== Gm10110 (Polyadenylate-binding protein), Mus musculus ==

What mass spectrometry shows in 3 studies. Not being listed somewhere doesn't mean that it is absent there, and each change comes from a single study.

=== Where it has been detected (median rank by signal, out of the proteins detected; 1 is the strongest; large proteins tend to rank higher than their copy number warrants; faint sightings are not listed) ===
- reprogrammed hepatocytes: #1300 of 3800 (1 study)

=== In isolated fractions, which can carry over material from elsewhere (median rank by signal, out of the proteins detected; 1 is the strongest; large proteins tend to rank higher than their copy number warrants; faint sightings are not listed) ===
- 67NR cells, extracellular vesicles: #110 of 510 (1 study)
- B16-F10 cells, extracellular vesicles: #240 of 1300 (1 study)

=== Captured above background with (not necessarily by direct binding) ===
- anti-FLAG pull-downs from nuclear extracts of mouse P19 cells expressing Trnp1 | FLAG-Trnp1 pull-down vs untagged Trnp1 control | 5.5× (n=3)